Title: Malate dehydrogenase (C4B63_133g46) in Trypanosoma cruzi

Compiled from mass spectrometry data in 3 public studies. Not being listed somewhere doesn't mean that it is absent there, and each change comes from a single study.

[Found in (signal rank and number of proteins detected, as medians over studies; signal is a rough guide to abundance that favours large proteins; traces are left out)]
  trypomastigotes — no. 270 of 2300 (1 study)
  cultured cells — no. 530 of 3200 (1 study)
  cultured cells (Trypanosoma cruzi with Rattus norvegicus) — no. 750 of 3100 (1 study)

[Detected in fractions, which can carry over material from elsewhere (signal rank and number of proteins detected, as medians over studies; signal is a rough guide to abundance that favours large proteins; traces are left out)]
  cultured cells, soluble fraction — no. 360 of 2000 (1 study)

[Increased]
  Trypanosoma cruzi Sylvio X10 metacyclic trypomastigotes purified from culture vs Trypanosoma cruzi Sylvio X10 epimastigotes from axenic culture | metacyclic trypomastigotes vs epimastigotes | 1.5× (n=4)
  Trypanosoma cruzi Sylvio X10 cell culture-derived trypomastigotes from infected H9-C2 cardiomyocyte cultures vs Trypanosoma cruzi Sylvio X10 epimastigotes from axenic culture | cell-derived trypomastigotes vs epimastigotes | 2.3× (n=4)